# Fchsd1 (F-BAR and double SH3 domains protein 1), Mus musculus [Q6PFY1]

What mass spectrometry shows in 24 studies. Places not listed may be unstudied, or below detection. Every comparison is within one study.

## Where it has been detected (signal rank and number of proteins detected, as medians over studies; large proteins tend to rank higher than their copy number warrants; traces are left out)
spinal cord stem cell cultures: #1700 of 7700 (1 study)
primary neurons: #3200 of 9200 (1 study)
podocytes: #3000 of 7400 (1 study)
cortical neurons: #3400 of 8600 (1 study)
spermatogonia: #2600 of 4600 (1 study)
naive CD4+ T cells: #2600 of 4500 (1 study)
mini-oocytes: #3300 of 6000 (1 study)
full-grown oocytes: #2800 of 4200 (1 study)
CD8+ T cells: #3900 of 7700 (1 study)
cultured microglia: #4300 of 7000 (1 study)
thoracic aorta: #4700 of 7900 (1 study)
glomeruli: #5500 of 9700 (1 study)
lung: #4400 of 6300 (1 study)
embryonic fibroblasts: #5800 of 9000 (1 study)
testis: #6100 of 8900 (2 studies, 4900 to 7300)
brain: #6500 of 9400 (1 study)

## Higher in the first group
SGC-0946 vs DMSO — mouse CD8 T cells activated and expanded in culture for 8 days — 1.9-fold (n=4)
hepatocyte Tsc1 knockout vs wild type — livers of adult female mice after 24 h fasting — 1.5-fold (n=4)
hepatocyte Tsc1 knockout with RagA GTP vs wild type — livers of adult female mice after 24 h fasting — 2.4-fold (n=4)
imiquimod with vehicle gel vs vehicle gel only — back skin of adult mice — 1.9-fold (n=6)
cold (5 °C) vs thermoneutral (30 °C), 3 weeks — subcutaneous white adipose tissue of male C57BL/6J mice — 1.7-fold (n=5)

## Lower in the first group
activated vs naive — primary B cells from mouse lymph nodes — quantified only in Naive (n=3)
TLR9 ligand added vs none, in wild-type B cells stimulated with anti-IgM and anti-CD40 — splenic CD23+ B cells from mice, purified and stimulated in vitro — 1.4-fold (n=4)
TLR9 ligand added vs none, in Rock1 knockout B cells stimulated with anti-IgM and anti-CD40 — splenic CD23+ B cells from mice, purified and stimulated in vitro — 1.3-fold (n=4)
anti-CD40 (40 h) vs naive — B cells purified from lymph nodes of adult C57BL/6 mice — 2.3-fold (n=3)
anti-CD40 + IL-4 (40 h) vs naive — B cells purified from lymph nodes of adult C57BL/6 mice — 2.5-fold (n=3)
anti-IgM + anti-CD40 (40 h) vs naive — B cells purified from lymph nodes of adult C57BL/6 mice — 8.6-fold (n=3)
anti-IgM + anti-CD40 + IL-4 (40 h) vs naive — B cells purified from lymph nodes of adult C57BL/6 mice — 4.3-fold (n=3)
anti-IgM + IL-4 (40 h) vs naive — B cells purified from lymph nodes of adult C57BL/6 mice — 3.7-fold (n=3)
4 weeks vs 1 week of age — brain of C57BL/6J mice — 1.8-fold (n=9)
CD3/CD28 stimulation for 48 h vs not stimulated, Foxk1 knockout — CD8+ T cells from wild-type mice — 1.7-fold (n=4)
zileuton vs vehicle gel, both with imiquimod — back skin of adult mice — 1.8-fold (n=6)
cligosiban vs vehicle gel, both with imiquimod — back skin of adult mice — 2.1-fold (n=6)
anti-IL-17RA antibody vs vehicle gel, both with imiquimod — back skin of adult mice — 1.8-fold (n=6)

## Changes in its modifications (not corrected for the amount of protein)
S425 and/or S430 phosphorylation (Q86WN1): 4OHT induction of cRAF-ErT2 (2 h) vs non-induced, both with DMSO — Erk1-knockout, Erk2-null mouse embryonic stem cells expressing analogue-sensitive Erk2 Q103A and inducible cRAF-ErT2 — 4-fold higher (n=3)
S425 and/or S430 phosphorylation (Q86WN1): 1-NM-PP1 vs DMSO pretreatment, both with 4OHT induction — Erk1-knockout, Erk2-null mouse embryonic stem cells expressing analogue-sensitive Erk2 Q103A and inducible cRAF-ErT2 — 3.6-fold lower (n=3)